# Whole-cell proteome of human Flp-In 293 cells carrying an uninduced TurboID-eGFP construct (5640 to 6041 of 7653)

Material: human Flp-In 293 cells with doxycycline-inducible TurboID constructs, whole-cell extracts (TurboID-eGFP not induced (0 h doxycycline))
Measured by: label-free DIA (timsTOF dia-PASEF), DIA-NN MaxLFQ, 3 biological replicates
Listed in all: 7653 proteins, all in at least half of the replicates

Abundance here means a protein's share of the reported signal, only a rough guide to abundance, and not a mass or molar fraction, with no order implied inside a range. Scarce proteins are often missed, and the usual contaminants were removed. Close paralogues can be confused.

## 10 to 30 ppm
ABAT (4-aminobutyrate aminotransferase, mitochondrial); ABCA3 (Phospholipid-transporting ATPase ABCA3); ABHD12 (Lysophosphatidylserine lipase ABHD12); ABHD17B (Alpha/beta hydrolase domain-containing protein 17B); ABTB3 (Ankyrin repeat- and BTB/POZ domain-containing protein 3); ACAD8 (Isobutyryl-CoA dehydrogenase, mitochondrial); ACADS (Short-chain specific acyl-CoA dehydrogenase, mitochondrial); ACSF2 (Medium-chain acyl-CoA ligase ACSF2, mitochondrial); ACSS1 (Acetyl-coenzyme A synthetase 2-like, mitochondrial); ACTL8 (Actin-like protein 8); ACVR2A (Activin receptor type-2A); ADAM10 (Disintegrin and metalloproteinase domain-containing protein 10); AFG3L2 (Mitochondrial inner membrane m-AAA protease component AFG3L2); AGAP1 (Arf-GAP with GTPase, ANK repeat and PH domain-containing protein 1); AGO1 (Protein argonaute-1); AKTIP (AKT-interacting protein); ANKLE2 (Ankyrin repeat and LEM domain-containing protein 2); ANKRD11 (Ankyrin repeat domain-containing protein 11); ANKRD26 (Ankyrin repeat domain-containing protein 26); ANKRD39 (Ankyrin repeat domain-containing protein 39); ANKRD40 (Ankyrin repeat domain-containing protein 40); APEX2 (DNA-(apurinic or apyrimidinic site) endonuclease 2); APPBP2 (Amyloid protein-binding protein 2); ARHGAP12 (Rho GTPase-activating protein 12); ARHGAP29 (Rho GTPase-activating protein 29); ARHGEF16 (Rho guanine nucleotide exchange factor 16); ARHGEF26 (Rho guanine nucleotide exchange factor 26); ARNT (Aryl hydrocarbon receptor nuclear translocator); ARSB (Arylsulfatase B); ASF1A (Histone chaperone ASF1A).
ASMTL (Probable bifunctional dTTP/UTP pyrophosphatase/methyltransferase protein); ATL1 (Atlastin-1); ATP7A (Copper-transporting ATPase 1); AUP1 (Lipid droplet-regulating VLDL assembly factor AUP1); AXIN1 (Axin-1); BAP1 (Ubiquitin carboxyl-terminal hydrolase BAP1); BBS7 (BBSome complex member BBS7); BCL2L1 (Bcl-2-like protein 1); BCL9 (B-cell CLL/lymphoma 9 protein); BECN1 (Beclin-1); BICRA (BRD4-interacting chromatin-remodeling complex-associated protein); BLOC1S4 (Biogenesis of lysosome-related organelles complex 1 subunit 4); BPHL (Serine hydrolase BPHL); BRD7 (Bromodomain-containing protein 7); BRMS1 (Breast cancer metastasis-suppressor 1); C15orf39 (Uncharacterized protein C15orf39); C1orf50 (Uncharacterized protein C1orf50); C2orf69 (Mitochondrial protein C2orf69); C8orf82 (UPF0598 protein C8orf82); C9orf72 (Guanine nucleotide exchange factor C9orf72); CAMK1D (Calcium/calmodulin-dependent protein kinase type 1D); CCDC88C (Protein Daple); CCNL2 (Cyclin-L2); CCPG1 (Cell cycle progression protein 1); CD55 (Complement decay-accelerating factor); CDCA2 (Cell division cycle-associated protein 2); CDCA4 (Cell division cycle-associated protein 4); CDK16 (Cyclin-dependent kinase 16); CDT1 (DNA replication factor Cdt1); CEBPB (CCAAT/enhancer-binding protein beta).
CEMIP2 (Cell surface hyaluronidase CEMIP2); CENPI (Centromere protein I); CENPN (Centromere protein N); CHCHD4 (Mitochondrial intermembrane space import and assembly protein 40); CHD2 (Chromodomain-helicase-DNA-binding protein 2); CIBAR1 (CBY1-interacting BAR domain-containing protein 1); CIR1 (Corepressor interacting with RBPJ 1); CIZ1 (Cip1-interacting zinc finger protein); CLDN12 (Claudin-12); CLSTN3 (Calsyntenin-3); COBLL1 (Cordon-bleu protein-like 1); CRCP (DNA-directed RNA polymerase III subunit RPC9); CRYM (Ketimine reductase mu-crystallin); CSNK1G1 (Casein kinase I isoform gamma-1); CSNK1G3 (Casein kinase I isoform gamma-3); CTSZ (Cathepsin Z); CWF19L2 (CWF19-like protein 2); CYREN (Cell cycle regulator of non-homologous end joining); DCAF15 (DDB1- and CUL4-associated factor 15); DDX11 (ATP-dependent DNA helicase DDX11); DENND11 (DENN domain-containing protein 11); DIS3L (DIS3-like exonuclease 1); DLG3 (Disks large homolog 3); DNAJC5 (DnaJ homolog subfamily C member 5); DNAJC6 (Auxilin); DNLZ (DNL-type zinc finger protein); DSCC1 (Sister chromatid cohesion protein DCC1); DSN1 (Kinetochore-associated protein DSN1 homolog); DTX3L (E3 ubiquitin-protein ligase DTX3L); DUSP11 (RNA/RNP complex-1-interacting phosphatase).
DUSP9 (Dual specificity protein phosphatase 9); DYNC2I1 (Cytoplasmic dynein 2 intermediate chain 1); E2F3 (Transcription factor E2F3); E2F5 (Transcription factor E2F5); EBF3 (Transcription factor COE3); EEF2K (Eukaryotic elongation factor 2 kinase); EFNA5 (Ephrin-A5); EHHADH (Peroxisomal bifunctional enzyme); EIF2AK1 (Eukaryotic translation initiation factor 2-alpha kinase 1); EIF4EBP2 (Eukaryotic translation initiation factor 4E-binding protein 2); ELF1 (ETS-related transcription factor Elf-1); ENDOD1 (Endonuclease domain-containing 1 protein); EOGT (EGF domain-specific O-linked N-acetylglucosamine transferase); EPB41L5 (Band 4.1-like protein 5); EPC1 (Enhancer of polycomb homolog 1); EPN2 (Epsin-2); ERAP2 (Endoplasmic reticulum aminopeptidase 2); EXD2 (Exonuclease 3'-5' domain-containing protein 2); FAM117B (Protein FAM117B); FAM76B (Protein FAM76B); FAM83H (Protein FAM83H); FAM98C (Protein FAM98C); FARS2 (Phenylalanine--tRNA ligase, mitochondrial); FASTKD3 (FAST kinase domain-containing protein 3, mitochondrial); FBH1 (F-box DNA helicase 1); FBXL20 (F-box/LRR-repeat protein 20); FDX2 (Ferredoxin-2, mitochondrial); FGFR1OP2 (FGFR1 oncogene partner 2); FKRP (Ribitol 5-phosphate transferase FKRP); FLYWCH1 (FLYWCH-type zinc finger-containing protein 1).
FMNL2 (Formin-like protein 2); FOXO3B (Forkhead box protein O3B); FOXRED1 (FAD-dependent oxidoreductase domain-containing protein 1); FUNDC2 (FUN14 domain-containing protein 2); FUT8 (Alpha-(1,6)-fucosyltransferase); GAB1 (GRB2-associated-binding protein 1); GALNT1 (Polypeptide N-acetylgalactosaminyltransferase 1); GID4 (Glucose-induced degradation protein 4 homolog); GIGYF1 (GRB10-interacting GYF protein 1); GMEB1 (Glucocorticoid modulatory element-binding protein 1); GMEB2 (Glucocorticoid modulatory element-binding protein 2); GON4L (GON-4-like protein); GPBP1 (Vasculin); GPC3 (Glypican-3); GPX8 (Probable glutathione peroxidase 8); GSTCD (Glutathione S-transferase C-terminal domain-containing protein); GUCY1B1 (Guanylate cyclase soluble subunit beta-1); H6PD (GDH/6PGL endoplasmic bifunctional protein); HCFC2 (Host cell factor 2); HDAC8 (Histone deacetylase 8); HEATR5A (HEAT repeat-containing protein 5A); HECA (Headcase protein homolog); HMGCL (Hydroxymethylglutaryl-CoA lyase, mitochondrial); HMGN3 (High mobility group nucleosome-binding domain-containing protein 3); HOXA5 (Homeobox protein Hox-A5); HSD17B11 (Estradiol 17-beta-dehydrogenase 11); HUS1 (Checkpoint protein HUS1); IFI30 (Gamma-interferon-inducible lysosomal thiol reductase); IFT140 (Intraflagellar transport protein 140 homolog); IFT46 (Intraflagellar transport protein 46 homolog).
IFT88 (Intraflagellar transport protein 88 homolog); IGF1R (Insulin-like growth factor 1 receptor); IMPA2 (Inositol monophosphatase 2); INPP5K (Inositol polyphosphate 5-phosphatase K); ITGA2 (Integrin alpha-2); JAGN1 (Protein jagunal homolog 1); JMY (Junction-mediating and -regulatory protein); KAT14 (Cysteine-rich protein 2-binding protein); KBTBD11 (Kelch repeat and BTB domain-containing protein 11); KBTBD2 (Kelch repeat and BTB domain-containing protein 2); KBTBD7 (Kelch repeat and BTB domain-containing protein 7); KBTBD8 (Kelch repeat and BTB domain-containing protein 8); KHDC4 (KH homology domain-containing protein 4); KIAA1191 (Putative monooxygenase p33MONOX); KIF16B (Kinesin-like protein KIF16B); KIF18B (Kinesin-like protein KIF18B); KIF7 (Kinesin-like protein KIF7); KLHDC3 (Kelch domain-containing protein 3); L2HGDH (L-2-hydroxyglutarate dehydrogenase, mitochondrial); LAMA5 (Laminin subunit alpha-5); LARP1B (La-related protein 1B); LDLRAP1 (Low density lipoprotein receptor adapter protein 1); LEMD2 (LEM domain-containing protein 2); LGR5 (Leucine-rich repeat-containing G-protein coupled receptor 5); LRRC42 (Leucine-rich repeat-containing protein 42); LRRC49 (Leucine-rich repeat-containing protein 49); LYSMD2 (LysM and putative peptidoglycan-binding domain-containing protein 2); MACO1 (Macoilin); MAGED1 (Melanoma-associated antigen D1); MAOA (Amine oxidase [flavin-containing] A).
MAP4K3 (Mitogen-activated protein kinase kinase kinase kinase 3); MAPKAPK3 (MAP kinase-activated protein kinase 3); MARCHF5 (E3 ubiquitin-protein ligase MARCHF5); MBD1 (Methyl-CpG-binding domain protein 1); MCC (Colorectal mutant cancer protein); MECOM (Histone-lysine N-methyltransferase MECOM); MED28 (Mediator of RNA polymerase II transcription subunit 28); MED6 (Mediator of RNA polymerase II transcription subunit 6); MEGF8 (Multiple epidermal growth factor-like domains protein 8); MELK (Maternal embryonic leucine zipper kinase); METTL17 (Ribosome assembly protein METTL17, mitochondrial); METTL18 (Histidine protein methyltransferase 1 homolog); METTL25 (Probable methyltransferase-like protein 25); METTL26 (Methyltransferase-like 26); MEX3A (RNA-binding protein MEX3A); MFAP3 (Microfibril-associated glycoprotein 3); MIER3 (Mesoderm induction early response protein 3); MKNK1 (MAP kinase-interacting serine/threonine-protein kinase 1); MMADHC (Cobalamin trafficking protein CblD); MND1 (Meiotic nuclear division protein 1 homolog); MOSPD2 (Motile sperm domain-containing protein 2); MRPL32 (Large ribosomal subunit protein bL32m); MRPS14 (Small ribosomal subunit protein uS14m); MRTFA (Myocardin-related transcription factor A); MRTFB (Myocardin-related transcription factor B); MTERF4 (Transcription termination factor 4, mitochondrial); MTIF2 (Translation initiation factor IF-2, mitochondrial); MTRF1 (Peptide chain release factor 1, mitochondrial); MYD88 (Myeloid differentiation primary response protein MyD88); NAGA (Alpha-N-acetylgalactosaminidase).
NARF (Nuclear prelamin A recognition factor); NARS2 (Asparaginyl-tRNA synthetase); NCKAP5L (Nck-associated protein 5-like); NDUFAF1 (Complex I intermediate-associated protein 30, mitochondrial); NDUFAF7 (Protein arginine methyltransferase NDUFAF7, mitochondrial); NEK4 (Serine/threonine-protein kinase Nek4); NEK6 (Serine/threonine-protein kinase Nek6); NEPRO (Nucleolus and neural progenitor protein); NEXN (Nexilin); NFAT5 (Nuclear factor of activated T-cells 5); NFATC1 (Nuclear factor of activated T-cells, cytoplasmic 1); NFKB2 (Nuclear factor NF-kappa-B p100 subunit); NFKBIL1 (NF-kappa-B inhibitor-like protein 1); NFX1 (Transcriptional repressor NF-X1); NGLY1 (Peptide-N(4)-(N-acetyl-beta-glucosaminyl)asparagine amidase); NHEJ1 (Non-homologous end-joining factor 1); NMT2 (Glycylpeptide N-tetradecanoyltransferase 2); NOVA1 (RNA-binding protein Nova-1); NPAT (Protein NPAT); NRGN (Neurogranin); NUDT4B (Diphosphoinositol polyphosphate phosphohydrolase NUDT4B); ODF2 (Outer dense fiber protein 2); ORC1 (Origin recognition complex subunit 1); OTUD7B (OTU domain-containing protein 7B); PARP12 (Protein mono-ADP-ribosyltransferase PARP12); PBX1 (Pre-B-cell leukemia transcription factor 1); PCSK6 (Proprotein convertase subtilisin/kexin type 6); PCTP (Phosphatidylcholine transfer protein); PDE9A (High affinity cGMP-specific 3',5'-cyclic phosphodiesterase 9A); PEX13 (Peroxisomal membrane protein PEX13).
PFKFB2 (6-phosphofructo-2-kinase/fructose-2,6-bisphosphatase 2); PGS1 (CDP-diacylglycerol--glycerol-3-phosphate 3-phosphatidyltransferase, mitochondrial); PHC3 (Polyhomeotic-like protein 3); PIAS2 (E3 SUMO-protein ligase PIAS2); PIMREG (Protein PIMREG); PIP4P2 (Type 2 phosphatidylinositol 4,5-bisphosphate 4-phosphatase); PJA2 (E3 ubiquitin-protein ligase Praja-2); PLCB1 (1-phosphatidylinositol 4,5-bisphosphate phosphodiesterase beta-1); PLCH1 (1-phosphatidylinositol 4,5-bisphosphate phosphodiesterase eta-1); PLEKHA1 (Pleckstrin homology domain-containing family A member 1); PLEKHG2 (Pleckstrin homology domain-containing family G member 2); PLEKHG3 (Pleckstrin homology domain-containing family G member 3); PLEKHO1 (Pleckstrin homology domain-containing family O member 1); PLSCR1 (Phospholipid scramblase 1); POC1A (POC1 centriolar protein homolog A); PODXL2 (Podocalyxin-like protein 2); POLG (DNA polymerase subunit gamma-1); PRKCZ (Protein kinase C zeta type); PRMT9 (Protein arginine N-methyltransferase 9); PROCR (Endothelial protein C receptor); PRORP (Mitochondrial ribonuclease P catalytic subunit); PTAR1 (Protein prenyltransferase alpha subunit repeat-containing protein 1); PTOV1 (Prostate tumor-overexpressed gene 1 protein); PTPN12 (Tyrosine-protein phosphatase non-receptor type 12); PTPRS (Receptor-type tyrosine-protein phosphatase S); PYGO2 (Pygopus homolog 2); R3HCC1L (Coiled-coil domain-containing protein R3HCC1L); RAB22A (Ras-related protein Rab-22A); RAB3IP (Rab-3A-interacting protein); RAI1 (Retinoic acid-induced protein 1).
RAP1A (Ras-related protein Rap-1A); RAP1GAP2 (Rap1 GTPase-activating protein 2); RAP2A (Ras-related protein Rap-2a); RBM47 (RNA-binding protein 47); RBMS1 (RNA-binding motif, single-stranded-interacting protein 1); RBMS2 (RNA-binding motif, single-stranded-interacting protein 2); RERE (Arginine-glutamic acid dipeptide repeats protein); RFT1 (Man(5)GlcNAc(2)-PP-dolichol translocation protein RFT1); RFX5 (DNA-binding protein RFX5); RFX7 (DNA-binding protein RFX7); RFXANK (DNA-binding protein RFXANK); RGP1 (RAB6A-GEF complex partner protein 2); RGS19 (Regulator of G-protein signaling 19); RHOC (Rho-related GTP-binding protein RhoC); RILPL1 (RILP-like protein 1); RLIM (E3 ubiquitin-protein ligase RLIM); RNF11 (RING finger protein 11); RNF123 (E3 ubiquitin-protein ligase RNF123); RNF167 (E3 ubiquitin-protein ligase RNF167); RNF169 (E3 ubiquitin-protein ligase RNF169); RNF34 (E3 ubiquitin-protein ligase RNF34); ROGDI (Protein rogdi homolog); RTN1 (Reticulon-1); RUSC1 (AP-4 complex accessory subunit RUSC1); RXRB (Retinoic acid receptor RXR-beta); RYBP (RING1 and YY1-binding protein); SALL2 (Sal-like protein 2); SAV1 (Protein salvador homolog 1); SCLT1 (Sodium channel and clathrin linker 1); SEPTIN10 (Septin-10).
SGK3 (Serine/threonine-protein kinase Sgk3); SGMS1 (Phosphatidylcholine:ceramide cholinephosphotransferase 1); SGPL1 (Sphingosine-1-phosphate lyase 1); SH3BP4 (SH3 domain-binding protein 4); SIK2 (Serine/threonine-protein kinase SIK2); SIK3 (Serine/threonine-protein kinase SIK3); SIMC1 (SUMO-interacting motif-containing protein 1); SINHCAF (SIN3-HDAC complex-associated factor); SIRT3 (NAD-dependent protein deacetylase sirtuin-3, mitochondrial); SIX4 (Homeobox protein SIX4); SKIL (Ski-like protein); SLC20A1 (Sodium-dependent phosphate transporter 1); SLC25A10 (Mitochondrial dicarboxylate carrier); SLC25A4 (ADP/ATP translocase 1); SLC27A3 (Long-chain fatty acid transport protein 3); SLC35F2 (Solute carrier family 35 member F2); SLC38A1 (Sodium-coupled neutral amino acid symporter 1); SLC4A7 (Sodium bicarbonate cotransporter 3); SLC5A6 (Sodium-dependent multivitamin transporter); SLC9A1 (Sodium/hydrogen exchanger 1); SLMAP (Sarcolemmal membrane-associated protein); SMYD2 (N-lysine methyltransferase SMYD2); SNTA1 (Alpha-1-syntrophin); SNX15 (Sorting nexin-15); SNX30 (Sorting nexin-30); SNX7 (Sorting nexin-7); SOS1 (Son of sevenless homolog 1); SPA17 (Sperm surface protein Sp17); SPINDOC (Spindlin interactor and repressor of chromatin-binding protein); SPPL2A (Signal peptide peptidase-like 2A).
SPRTN (DNA-dependent metalloprotease SPRTN); SRSF12 (Serine/arginine-rich splicing factor 12); SRSF8 (Serine/arginine-rich splicing factor 8); SS18L2 (SS18-like protein 2); STARD4 (StAR-related lipid transfer protein 4); STAT2 (Signal transducer and activator of transcription 2); STK11IP (Serine/threonine-protein kinase 11-interacting protein); STX16 (Syntaxin-16); SUOX (Sulfite oxidase, mitochondrial); SUPT7L (STAGA complex 65 subunit gamma); SYDE1 (Rho GTPase-activating protein SYDE1); TAF1A (TATA box-binding protein-associated factor RNA polymerase I subunit A); TAOK3 (Serine/threonine-protein kinase TAO3); TBC1D22B (TBC1 domain family member 22B); TBC1D2B (TBC1 domain family member 2B); TBC1D7 (TBC1 domain family member 7); TBCEL (Tubulin-specific chaperone cofactor E-like protein); TBL2 (Transducin beta-like protein 2); TCEAL4 (Transcription elongation factor A protein-like 4); TECPR1 (Tectonin beta-propeller repeat-containing protein 1); TEDC2 (Tubulin epsilon and delta complex protein 2); TIMM23 (Mitochondrial import inner membrane translocase subunit Tim23); TMEM168 (Transmembrane protein 168); TMEM177 (Transmembrane protein 177); TMEM214 (Transmembrane protein 214); TMEM63A (Mechanosensitive cation channel TMEM63A); TMLHE (Trimethyllysine dioxygenase, mitochondrial); TMUB1 (Transmembrane and ubiquitin-like domain-containing protein 1); TONSL (Tonsoku-like protein); TPPP (Tubulin polymerization-promoting protein).
TRAF4 (TNF receptor-associated factor 4); TRERF1 (Transcriptional-regulating factor 1); TRIM5 (Tripartite motif-containing protein 5); TRPC4AP (Short transient receptor potential channel 4-associated protein); TSC22D4 (TSC22 domain family protein 4); TSEN15 (tRNA-splicing endonuclease subunit Sen15); TSPAN13 (Tetraspanin-13); TTL (Tubulin--tyrosine ligase); TUSC2 (Tumor suppressor candidate 2); UGCG (Ceramide glucosyltransferase); VANGL1 (Vang-like protein 1); VAV2 (Guanine nucleotide exchange factor VAV2); VLDLR (Very low-density lipoprotein receptor); VMA12 (Vacuolar ATPase assembly protein VMA12); WASHC2A (WASH complex subunit 2A); WBP4 (WW domain-binding protein 4); WDR35 (WD repeat-containing protein 35); WDR59 (GATOR2 complex protein WDR59); WDR76 (WD repeat-containing protein 76); WDR83OS (PAT complex subunit Asterix); WDSUB1 (WD repeat, SAM and U-box domain-containing protein 1); XXYLT1 (Xyloside xylosyltransferase 1); XYLB (Xylulose kinase); YJU2B (Probable splicing factor YJU2B); ZBED4 (Zinc finger BED domain-containing protein 4); ZCCHC17 (Zinc finger CCHC domain-containing protein 17); ZCCHC4 (rRNA N(6)-adenosine-methyltransferase ZCCHC4); ZFTRAF1 (Zinc finger TRAF-type-containing protein 1); ZFYVE19 (Abscission/NoCut checkpoint regulator); ZKSCAN1 (Zinc finger protein with KRAB and SCAN domains 1).
ZMYND19 (Zinc finger MYND domain-containing protein 19); ZNF146 (Zinc finger protein OZF); ZNF224 (Zinc finger protein 224); ZNF277 (Zinc finger protein 277); ZNF330 (Zinc finger protein 330); ZNF507 (Zinc finger protein 507); ZNF516 (Zinc finger protein 516); ZNF689 (Zinc finger protein 689); ZNF740 (Zinc finger protein 740); ZNF771 (Zinc finger protein 771); ZNFX1 (NFX1-type zinc finger-containing protein 1); ZNRF2 (E3 ubiquitin-protein ligase ZNRF2).